# Proteins in single dorsal-animal (D11-lineage) blastomeres from Xenopus laevis blastula embryos

At the 16-cell stage of the African clawed frog embryo, the dorsal-animal D11 blastomere gives rise mostly to neural tissue. Its descendants were marked with a fluorescent dye, followed to the mid-blastula stage (stage 8), dissociated and picked out one cell at a time. Each cell was digested with trypsin, and a small portion of it was analysed by capillary electrophoresis–mass spectrometry. Early frog embryo cells are packed with yolk platelets, which are stores of vitellogenin-derived protein laid down in the egg.

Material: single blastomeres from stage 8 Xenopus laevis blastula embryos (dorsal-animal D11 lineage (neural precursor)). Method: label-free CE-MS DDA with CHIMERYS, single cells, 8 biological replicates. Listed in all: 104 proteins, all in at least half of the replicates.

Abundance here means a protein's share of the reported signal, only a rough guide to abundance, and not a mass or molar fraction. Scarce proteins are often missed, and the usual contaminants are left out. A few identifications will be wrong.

- OCT84734.1 hypothetical protein XELAEV_18022890mg (vtga2.L) [520000 ppm]
- OCT84736.1 hypothetical protein XELAEV_18022892mg (vtgb1.L) [370000 ppm]
- XP_018116181.1 PREDICTED: vitellogenin-A2-like (vtgb1.S) [57000 ppm]
- ribosomal protein L14 S homeolog (rpl14.S) [6500 ppm]
- Vitellogenin-A1 (139635) [3500 ppm]
- pyruvate kinase M1/2 L homeolog (pkm.L) [2600 ppm]
- proteasome subunit alpha 1 L homeolog (psma1.L) [2600 ppm]
- Serpin (serpina6.L) [2400 ppm]
- XP_018102925.1 PREDICTED: ATP synthase subunit beta, mitochondrial-like (atp5f1b.L) [1800 ppm]
- OCT86201.1 hypothetical protein XELAEV_18019895mg (ldhb.S) [1600 ppm]
- AAH48770.1 Mg:bb02e05-prov protein (gapdh.L) [1500 ppm]
- OCU02723.1 hypothetical protein XELAEV_18008489mg (atp5f1a.L) [1300 ppm]
- OCT70556.1 hypothetical protein XELAEV_18037480mg (eno1.S) [1300 ppm]
- OCT94946.1 hypothetical protein XELAEV_18012630mg (eef1a1o.L) [1000 ppm]
- OCT69800.1 hypothetical protein XELAEV_18036725mg (gapdh.S) [890 ppm]
- OCT71375.1 hypothetical protein XELAEV_18034355mg (tpi1.L) [810 ppm, seen in 7 of 8]
- XP_018097197.1 PREDICTED: ribosomal protein S19 S homeolog isoform X1 (rps19.S) [770 ppm]
- OCT92257.1 hypothetical protein XELAEV_18015312mg (mdh2.S) [760 ppm]
- OCT64774.1 hypothetical protein XELAEV_18041013mg (actc1.S) [610 ppm, seen in 7 of 8]
- OCT77396.1 hypothetical protein XELAEV_18028486mg (mdh1.S) [550 ppm]
- XP_018096714.1 PREDICTED: dolichyl-diphosphooligosaccharide--protein glycosyltransferase subunit 2-like isoform X1 (rpn2.L) [440 ppm, seen in 6 of 8]
- OCT72378.1 hypothetical protein XELAEV_18035356mg (rpl27a.L) [430 ppm, seen in 6 of 8]
- OCT64966.1 hypothetical protein XELAEV_18041207mg (pygl.S) [400 ppm]
- MGC53030 protein (aldoa.S) [390 ppm]
- OCT63952.1 hypothetical protein XELAEV_18045048mg (hspd1.L) [300 ppm]
- OCT67161.1 hypothetical protein XELAEV_18038443mg (rpl35.L) [280 ppm]
- Grp58-prov protein (pdia3.S) [270 ppm, seen in 5 of 8]
- tubulin beta-4 chain (tubb4b.L) [240 ppm]
- OCT96376.1 hypothetical protein XELAEV_18014054mg (rps3.L) [240 ppm, seen in 7 of 8]
- XP_018102133.1 PREDICTED: 60S ribosomal protein L8-like (rpl8.L) [190 ppm, seen in 5 of 8]
- OCT65689.1 hypothetical protein XELAEV_18041928mg (rps4x.S) [190 ppm]
- OCT91166.1 hypothetical protein XELAEV_18014222mg (h2ac1.S) [190 ppm, seen in 6 of 8]
- OCT70368.1 hypothetical protein XELAEV_18037286mg (hspa1l.S) [190 ppm]
- 40S ribosomal protein S9-like (rps9.L) [190 ppm, seen in 7 of 8]
- OCT60869.1 hypothetical protein XELAEV_18046892mg (rpl13a.S) [190 ppm, seen in 5 of 8]
- OCT65350.1 hypothetical protein XELAEV_18041589mg (rpl7a.S) [180 ppm, seen in 7 of 8]
- OCT89253.1 hypothetical protein XELAEV_18017872mg (tubal3.1.L) [170 ppm, seen in 6 of 8]
- glutathione S-transferase mu 2 (gstm1.S) [160 ppm]
- OCT78961.1 hypothetical protein XELAEV_18030053mg (rps7.S) [160 ppm, seen in 4 of 8]
- ribosomal protein L3 L homeolog (rpl3.L) [150 ppm, seen in 7 of 8]
- LOC398508 protein, partial (grhpr.2.L) [150 ppm, seen in 7 of 8]
- prostaglandin D2 synthase, hematopoietic b (hpgds.S) [150 ppm, seen in 4 of 8]
- XP_018112372.1 PREDICTED: uncharacterized protein LOC495981 isoform X1 (mgst3.L) [150 ppm, seen in 5 of 8]
- OCT85768.1 hypothetical protein XELAEV_18023939mg (rpl32.L) [140 ppm, seen in 7 of 8]
- OCU01770.1 hypothetical protein XELAEV_18007547mg (rplp0.L) [140 ppm, seen in 7 of 8]
- XP_018092737.1 PREDICTED: ribosomal protein L6 S homeolog isoform X1 (rpl6.S) [120 ppm, seen in 4 of 8]
- OCT95135.1 hypothetical protein XELAEV_18012819mg (rpl24.L) [120 ppm, seen in 5 of 8]
- OCT61493.1 hypothetical protein XELAEV_18047520mg (rps15a.S) [100 ppm, seen in 5 of 8]
- mitochondrial ATP synthase beta subunit (atp5f1b.S) [98 ppm, seen in 5 of 8]
- OCT84568.1 hypothetical protein XELAEV_18022721mg (gpi.L) [96 ppm]
- OCT57361.1 hypothetical protein XELAEV_18003627mg (rpl7.L) [95 ppm, seen in 7 of 8]
- uncharacterized protein LOC108701277 (1069391878) [76 ppm, seen in 7 of 8]
- eukaryotic translation elongation factor 2, gene 1 L homeolog (eef2.1.L) [74 ppm, seen in 6 of 8]
- OCT68422.1 hypothetical protein XELAEV_18039722mg (ckb.L) [71 ppm, seen in 7 of 8]
- OCT70775.1 hypothetical protein XELAEV_18037699mg (rpl18.S) [69 ppm, seen in 5 of 8]
- ribsomal protein S19 (rps24.L) [67 ppm, seen in 4 of 8]
- NP_001086372.1 MGC82136 protein (rps20.S) [65 ppm, seen in 4 of 8]
- OCT92450.1 hypothetical protein XELAEV_18015505mg (rpl31.S) [63 ppm, seen in 7 of 8]
- aconitase 2 L homeolog (aco2.L) [60 ppm, seen in 7 of 8]
- XP_018095481.1 PREDICTED: nucleoside diphosphate kinase A1 isoform X1 (nme2.L) [58 ppm, seen in 5 of 8]
- OCT63864.1 hypothetical protein XELAEV_18044959mg (eef1b2.L) [54 ppm, seen in 6 of 8]
- OCT72604.1 hypothetical protein XELAEV_18035585mg (eno1.L) [49 ppm, seen in 7 of 8]
- XP_018114911.1 PREDICTED: ribosomal protein SA S homeolog isoform X1 (rpsa.S) [47 ppm, seen in 6 of 8]
- OCT86617.1 hypothetical protein XELAEV_18020299mg (h2az2.S) [46 ppm, seen in 4 of 8]
- mitochondrial malate dehydrogenase 2a (mdh2.L) [39 ppm, seen in 4 of 8]
- XP_018102306.1 PREDICTED: 60S ribosomal protein L11-like isoform X1 (rpl11.L) [38 ppm, seen in 5 of 8]
- histone H2B 1.2-like (1069356303) [37 ppm, seen in 5 of 8]
- MGC68589 protein (hpgds.L) [33 ppm, seen in 4 of 8]
- OCT98896.1 hypothetical protein XELAEV_18011128mg (atp5f1a.S) [32 ppm, seen in 5 of 8]
- CCTgamma (cct3.S) [30 ppm, seen in 7 of 8]
- 60S ribosomal protein L15-like (rpl15.S) [28 ppm, seen in 4 of 8]
- OCT62951.1 hypothetical protein XELAEV_18044045mg (atp5pd.L) [27 ppm, seen in 4 of 8]
- OCT65564.1 hypothetical protein XELAEV_18041802mg (hspa5.S) [25 ppm, seen in 4 of 8]
- peroxiredoxin 6 S homeolog (prdx6.S) [25 ppm, seen in 5 of 8]
- aldolase C (aldoc.L) [24 ppm, seen in 5 of 8]
- Xcirp2 protein (cirbp.S) [22 ppm, seen in 5 of 8]
- unnamed protein product (pgk1.L) [21 ppm, seen in 6 of 8]
- hydroxysteroid dehydrogenase-like protein 2 (hsdl2.S) [21 ppm, seen in 5 of 8]
- transketolase-like 2 L homeolog (tktl2.L) [21 ppm, seen in 4 of 8]
- OCU00948.1 hypothetical protein XELAEV_18006727mg (rps6.L) [20 ppm, seen in 5 of 8]
- P4hb protein, partial (p4hb.L) [19 ppm, seen in 5 of 8]
- chaperonin containing TCP1 subunit 6A S homeolog (cct6a.S) [18 ppm, seen in 6 of 8]
- MGC64293 protein, partial (pfn1.S) [17 ppm, seen in 5 of 8]
- ribosomal protein lateral stalk subunit P2 L homeolog (rplp2.L) [17 ppm, seen in 6 of 8]
- OCT87048.1 hypothetical protein XELAEV_18020741mg, partial (rps17.S) [17 ppm, seen in 5 of 8]
- LOC503669 protein (ahcy.L) [12 ppm, seen in 4 of 8]
- OCT68234.1 hypothetical protein XELAEV_18039531mg (psmc1.L) [12 ppm, seen in 4 of 8]
- MGC82638 protein (hadha.S) [11 ppm, seen in 4 of 8]
- OCT93225.1 hypothetical protein XELAEV_18016290mg (acat1.S) [11 ppm, seen in 5 of 8]
- Fatvg protein (plin2.L) [11 ppm, seen in 5 of 8]
- Arbp-prov protein (rplp0.S) [10 ppm, seen in 4 of 8]
- OCT82677.1 hypothetical protein XELAEV_18025207mg (rps8.S) [9.5 ppm, seen in 4 of 8]
- Slc25a5-prov protein (slc25a5.L) [9.1 ppm, seen in 4 of 8]
- MGC130953 protein (atic.L) [8.7 ppm, seen in 5 of 8]
- XP_018108422.1 PREDICTED: cytochrome c oxidase subunit 5A, mitochondrial-like (cox5a.L) [8.6 ppm, seen in 4 of 8]
- LOC100049136 protein (XB5843130.S) [8.1 ppm, seen in 5 of 8]
- OCT98942.1 hypothetical protein XELAEV_18011173mg (vcp.S) [8 ppm, seen in 4 of 8]
- OCT62113.1 hypothetical protein XELAEV_18043197mg (npepps.L) [7.8 ppm, seen in 4 of 8]
- histone H2A type 1-like (1069356297) [7.8 ppm, seen in 4 of 8]
- XP_018111533.1 PREDICTED: phosphate carrier protein, mitochondrial isoform X1 (slc25a3.S) [7.1 ppm, seen in 4 of 8]
- heat shock protein family D (Hsp60) member 1 S homeolog (hspd1.S) [6.9 ppm, seen in 4 of 8]
- cytochrome c oxidase subunit IV isoform 2 (lung) L homeolog isoform X1 (cox4i2.S) [5.9 ppm, seen in 4 of 8]
- LOC100126639 protein (rps3a.L) [5.3 ppm, seen in 4 of 8]
- transmembrane protein 14C L homeolog isoform X1 (tmem14c.L) [1.2 ppm, seen in 4 of 8]

The three top-ranked entries are vitellogenin-derived yolk proteins and rank far above everything else, which fits the yolk-laden cytoplasm of early Xenopus cells. Below them sit ribosomal proteins, glycolytic enzymes (pyruvate kinase, GAPDH, enolase, triosephosphate isomerase, aldolase), lactate dehydrogenase and mitochondrial ATP synthase subunits, typical of a maternally provisioned early embryonic cell. Values are each protein's share of the total measured signal, not absolute amounts. Because Xenopus laevis is allotetraploid, the L and S homeologs of a gene are listed separately, and many entries carry only a gene symbol with a 'hypothetical protein' description.